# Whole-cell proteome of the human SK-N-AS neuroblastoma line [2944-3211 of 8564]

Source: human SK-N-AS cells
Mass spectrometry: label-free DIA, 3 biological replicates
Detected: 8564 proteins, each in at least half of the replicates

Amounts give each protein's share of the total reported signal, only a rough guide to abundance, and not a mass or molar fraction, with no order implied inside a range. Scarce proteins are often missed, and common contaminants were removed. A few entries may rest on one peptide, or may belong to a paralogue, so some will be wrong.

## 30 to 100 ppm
AARS2, Alanine--tRNA ligase, mitochondrial
ABCB6, ATP-binding cassette sub-family B member 6
ABHD12, Lysophosphatidylserine lipase ABHD12
ACOT9, Acyl-coenzyme A thioesterase 9, mitochondrial
ACTR1B, Beta-centractin
ADAM9, Disintegrin and metalloproteinase domain-containing protein 9
ADGRL2, Adhesion G protein-coupled receptor L2
ALDH16A1, Aldehyde dehydrogenase family 16 member A1
ALG1, Chitobiosyldiphosphodolichol beta-mannosyltransferase
ANAPC1, Anaphase-promoting complex subunit 1
ANKRD50, Ankyrin repeat domain-containing protein 50
AP3B2, AP-3 complex subunit beta-2
AP3M1, AP-3 complex subunit mu-1
APOO, MICOS complex subunit MIC26
APOOL, MICOS complex subunit MIC27
ARHGEF7, Rho guanine nucleotide exchange factor 7
ASCC2, Activating signal cointegrator 1 complex subunit 2
ASH2L, Set1/Ash2 histone methyltransferase complex subunit ASH2
ATE1, Arginyl-tRNA--protein transferase 1
ATP6V0A2, V-type proton ATPase 116 kDa subunit a 2
BABAM2, BRISC and BRCA1-A complex member 2
BAZ1A, Bromodomain adjacent to zinc finger domain protein 1A
BCKDHA, 2-oxoisovalerate dehydrogenase subunit alpha, mitochondrial
BMS1, Ribosome biogenesis protein BMS1 homolog
BPHL, Serine hydrolase BPHL
C2orf49, Ashwin
CACNA2D1, Voltage-dependent calcium channel subunit alpha-2/delta-1
CASP7, Caspase-7
CASP8, Caspase-8
CDC123, Translation initiation factor eIF2 assembly protein
CDC40, Pre-mRNA-processing factor 17
CDKN2AIP, CDKN2A-interacting protein
CEP41, Centrosomal protein of 41 kDa
CEP44, Centrosomal protein of 44 kDa
CFAP157, Cilia- and flagella-associated protein 157
CFAP298, Cilia- and flagella-associated protein 298
CHMP1A, Charged multivesicular body protein 1a
COG2, Conserved oligomeric Golgi complex subunit 2
COL6A1, Collagen alpha-1(VI) chain
COMMD10, COMM domain-containing protein 10
COMMD3, COMM domain-containing protein 3
COMMD9, COMM domain-containing protein 9
CPSF4, Cleavage and polyadenylation specificity factor subunit 4
CSNK1A1, Casein kinase I isoform alpha
CWC22, Pre-mRNA-splicing factor CWC22 homolog
CWC27, Spliceosome-associated protein CWC27 homolog
CXorf38, Uncharacterized protein CXorf38
CYB5R1, NADH-cytochrome b5 reductase 1
DCN, Decorin
DDB2, DNA damage-binding protein 2
DDX10, Probable ATP-dependent RNA helicase DDX10
DDX41, Probable ATP-dependent RNA helicase DDX41
DERPC, Decreased expression in renal and prostate cancer protein
DIMT1, Dimethyladenosine transferase
DLAT, Dihydrolipoyllysine-residue acetyltransferase component of pyruvate dehydrogenase complex, mitochondrial
DLG1, Disks large homolog 1
DLGAP5, Disks large-associated protein 5
DNAJC17, DnaJ homolog subfamily C member 17
DNAJC19, Mitochondrial import inner membrane translocase subunit TIM14
DUSP12, Dual specificity protein phosphatase 12
EBP, 3-beta-hydroxysteroid-Delta(8),Delta(7)-isomerase
EFL1, Elongation factor-like GTPase 1
ELAC2, Zinc phosphodiesterase ELAC protein 2
ELP2, Elongator complex protein 2
EPB41L3, Band 4.1-like protein 3
ERCC2, General transcription and DNA repair factor IIH helicase subunit XPD
ERCC3, General transcription and DNA repair factor IIH helicase/translocase subunit XPB
ERGIC2, Endoplasmic reticulum-Golgi intermediate compartment protein 2
EVA1C, Protein eva-1 homolog C
EXOC7, Exocyst complex component 7
EXOSC2, Exosome complex component RRP4
FAM167A, Protein FAM167A
FAM98B, Protein FAM98B
FBXO7, F-box only protein 7
FNBP1, Formin-binding protein 1
FNTB, Protein farnesyltransferase subunit beta
FRG1, Protein FRG1
FTO, Alpha-ketoglutarate-dependent dioxygenase FTO
FTSJ1, tRNA (cytidine(32)/guanosine(34)-2'-O)-methyltransferase
GADD45GIP1, Large ribosomal subunit protein mL64
GCSH, Glycine cleavage system H protein, mitochondrial
GGH, Gamma-glutamyl hydrolase
GINS4, DNA replication complex GINS protein SLD5
GLCE, D-glucuronyl C5-epimerase
GLOD4, Glyoxalase domain-containing protein 4
GNA11, Guanine nucleotide-binding protein subunit alpha-11
GOLGA2, Golgin subfamily A member 2
GRIPAP1, GRIP1-associated protein 1
GSK3A, Glycogen synthase kinase-3 alpha
GSPT2, Eukaryotic peptide chain release factor GTP-binding subunit ERF3B
GSTT2B, Glutathione S-transferase theta-2B
GTPBP3, 5-taurinomethyluridine-[tRNA] synthase subunit GTPB3, mitochondrial
HEATR6, HEAT repeat-containing protein 6
HECTD1, E3 ubiquitin-protein ligase HECTD1
HLTF, Helicase-like transcription factor
HPF1, Histone PARylation factor 1
HSPA13, Heat shock 70 kDa protein 13
HTRA2, Serine protease HTRA2, mitochondrial
IKBIP, Inhibitor of nuclear factor kappa-B kinase-interacting protein
INTS5, Integrator complex subunit 5
IPO11, Importin-11
KBTBD12, Kelch repeat and BTB domain-containing protein 12
KDM3B, Lysine-specific demethylase 3B
KIDINS220, Kinase D-interacting substrate of 220 kDa
KIF23, Kinesin-like protein KIF23
LAMC1, Laminin subunit gamma-1
LAS1L, Ribosomal biogenesis protein LAS1L
LDLR, Low-density lipoprotein receptor
LIMS1, LIM and senescent cell antigen-like-containing domain protein 1
LMCD1, LIM and cysteine-rich domains protein 1
LNPEP, Leucyl-cystinyl aminopeptidase
LRRC41, Leucine-rich repeat-containing protein 41
LRRC8C, Volume-regulated anion channel subunit LRRC8C
LRRN4, Leucine-rich repeat neuronal protein 4
LSM2, U6 snRNA-associated Sm-like protein LSm2
LSM4, U6 snRNA-associated Sm-like protein LSm4
MAD1L1, Mitotic spindle assembly checkpoint protein MAD1
MAN1A1, Mannosyl-oligosaccharide 1,2-alpha-mannosidase IA
MAP2K4, Dual specificity mitogen-activated protein kinase kinase 4
MAP4K4, Mitogen-activated protein kinase kinase kinase kinase 4
METTL26, Methyltransferase-like 26
METTL2B, tRNA N(3)-cytidine methyltransferase METTL2B
MFF, Mitochondrial fission factor
MFSD1, Lysosomal dipeptide transporter MFSD1
MMTAG2, Multiple myeloma tumor-associated protein 2
MORF4L2, Mortality factor 4-like protein 2
MOV10, Helicase MOV-10
MPHOSPH10, U3 small nucleolar ribonucleoprotein protein MPP10
MPI, Mannose-6-phosphate isomerase
MRGBP, MRG/MORF4L-binding protein
MRPL24, Large ribosomal subunit protein uL24m
MRPL28, Large ribosomal subunit protein bL28m
MRPS16, Small ribosomal subunit protein bS16m
MRPS18B, Small ribosomal subunit protein mS40
MRPS35, Small ribosomal subunit protein mS35
MSL1, Male-specific lethal 1 homolog
MTG1, Mitochondrial ribosome-associated GTPase 1
NAPG, Gamma-soluble NSF attachment protein
NCK1, SH2/SH3 adapter protein NCK1
NDUFA12, NADH dehydrogenase [ubiquinone] 1 alpha subcomplex subunit 12
NDUFB4, NADH dehydrogenase [ubiquinone] 1 beta subcomplex subunit 4
NDUFS6, NADH dehydrogenase [ubiquinone] iron-sulfur protein 6, mitochondrial
NDUFV2, NADH dehydrogenase [ubiquinone] flavoprotein 2, mitochondrial
NELFCD, Negative elongation factor C/D
NFYC, Nuclear transcription factor Y subunit gamma
NGDN, Neuroguidin
NOL3, Nucleolar protein 3
NOM1, Nucleolar MIF4G domain-containing protein 1
NOMO1, BOS complex subunit NOMO1
NOP53, Ribosome biogenesis protein NOP53
NQO2, Ribosyldihydronicotinamide dehydrogenase [quinone]
NRDE2, Nuclear exosome regulator NRDE2
NRM, Nurim
NSA2, Ribosome biogenesis protein NSA2 homolog
NT5C3A, Cytosolic 5'-nucleotidase 3A
NUFIP2, FMR1-interacting protein NUFIP2
NUP37, Nucleoporin Nup37
OARD1, ADP-ribose glycohydrolase OARD1
ODR4, Protein odr-4 homolog
ORC4, Origin recognition complex subunit 4
OS9, Protein OS-9
OSBPL11, Oxysterol-binding protein-related protein 11
OSBPL8, Oxysterol-binding protein-related protein 8
PAIP2, Polyadenylate-binding protein-interacting protein 2
PAK1IP1, p21-activated protein kinase-interacting protein 1
PALLD, Palladin
PDE12, 2',5'-phosphodiesterase 12
PDHX, Pyruvate dehydrogenase protein X component, mitochondrial
PDLIM4, PDZ and LIM domain protein 4
PEX11B, Peroxisomal membrane protein 11B
PHPT1, 14 kDa phosphohistidine phosphatase
PICALM, Phosphatidylinositol-binding clathrin assembly protein
PML, Protein PML
POLD2, DNA polymerase delta subunit 2
POLR1B, DNA-directed RNA polymerase I subunit RPA2
POLR2A, DNA-directed RNA polymerase II subunit RPB1
PPAN, Suppressor of SWI4 1 homolog
PPIP5K2, Inositol hexakisphosphate and diphosphoinositol-pentakisphosphate kinase 2
PPP2R5E, Serine/threonine-protein phosphatase 2A 56 kDa regulatory subunit epsilon isoform
PPP4R1, Serine/threonine-protein phosphatase 4 regulatory subunit 1
PPP6R1, Serine/threonine-protein phosphatase 6 regulatory subunit 1
PRDM8, PR domain zinc finger protein 8
PRPF18, Pre-mRNA-splicing factor 18
PSMC3IP, Homologous-pairing protein 2 homolog
PTGES2, Prostaglandin E synthase 2
PTGS1, Prostaglandin G/H synthase 1
PUM3, Pumilio homolog 3
PUS7, Pseudouridylate synthase 7 homolog
QTRT2, Queuine tRNA-ribosyltransferase accessory subunit 2
RAB24, Ras-related protein Rab-24
RAB43, Ras-related protein Rab-43
RABL6, Rab-like protein 6
RASAL2, Ras GTPase-activating protein nGAP
RBM34, RNA-binding protein 34
RBM7, RNA-binding protein 7
RBX1, E3 ubiquitin-protein ligase RBX1
RCOR3, REST corepressor 3
REEP5, Receptor expression-enhancing protein 5
RIDA, 2-iminobutanoate/2-iminopropanoate deaminase
RIPK1, Receptor-interacting serine/threonine-protein kinase 1
RMDN3, Regulator of microtubule dynamics protein 3
RPA2, Replication protein A 32 kDa subunit
RPF1, Ribosome production factor 1
RRP8, Ribosomal RNA-processing protein 8
RUFY1, RUN and FYVE domain-containing protein 1
RXRB, Retinoic acid receptor RXR-beta
SCYL1, N-terminal kinase-like protein
SELL, L-selectin
SENP3, Sentrin-specific protease 3
SFSWAP, Splicing factor, suppressor of white-apricot homolog
SGTB, Small glutamine-rich tetratricopeptide repeat-containing protein beta
SHOC2, Leucine-rich repeat protein SHOC-2
SHQ1, Protein SHQ1 homolog
SIL1, Nucleotide exchange factor SIL1
SKIC2, Superkiller complex protein 2
SLC25A10, Mitochondrial dicarboxylate carrier
SLC35B1, Solute carrier family 35 member B1
SMARCAD1, SWI/SNF-related matrix-associated actin-dependent regulator of chromatin subfamily A containing DEAD/H box 1
SMARCB1, SWI/SNF-related matrix-associated actin-dependent regulator of chromatin subfamily B member 1
SMC6, Structural maintenance of chromosomes protein 6
SMIM11, Small integral membrane protein 11
SMN1, Survival motor neuron protein
SNX8, Sorting nexin-8
SPRY2, Protein sprouty homolog 2
SQLE, Squalene monooxygenase
SRXN1, Sulfiredoxin-1
ST14, Suppressor of tumorigenicity 14 protein
STAM2, Signal transducing adapter molecule 2
STK4, Serine/threonine-protein kinase 4
STX5, Syntaxin-5
SURF2, Surfeit locus protein 2
SVIP, Small VCP/p97-interacting protein
SWAP70, Switch-associated protein 70
SYMPK, Symplekin
SYNJ1, Synaptojanin-1
TACC1, Transforming acidic coiled-coil-containing protein 1
TAF9, Transcription initiation factor TFIID subunit 9
TBC1D2, TBC1 domain family member 2A
TBK1, Serine/threonine-protein kinase TBK1
TCF4, Transcription factor 4
TIGAR, Fructose-2,6-bisphosphatase TIGAR
TMEM263, Transmembrane protein 263
TOE1, Target of EGR1 protein 1
TOR4A, Torsin-4A
TP53BP2, Apoptosis-stimulating of p53 protein 2
TRIM47, E3 ubiquitin-protein ligase TRIM47
TSC22D4, TSC22 domain family protein 4
TTC27, Tetratricopeptide repeat protein 27
TTL, Tubulin--tyrosine ligase
TUBGCP3, Gamma-tubulin complex component 3
TXLNG, Gamma-taxilin
UBA5, Ubiquitin-like modifier-activating enzyme 5
UBXN6, UBX domain-containing protein 6
UPF3B, Regulator of nonsense transcripts 3B
VAC14, Protein VAC14 homolog
VASN, Vasorin
VKORC1L1, Vitamin-K-epoxide reductase (warfarin-sensitive)
WDR55, WD repeat-containing protein 55
WDR82, WD repeat-containing protein 82
XPO4, Exportin-4
XPR1, Solute carrier family 53 member 1
YES1, Tyrosine-protein kinase Yes
YIF1A, Protein YIF1A
ZCCHC3, Zinc finger CCHC domain-containing protein 3
ZNF143, Zinc finger protein 143
ZNF512, Zinc finger protein 512
ZNF597, Zinc finger protein 597
ZWILCH, Protein zwilch homolog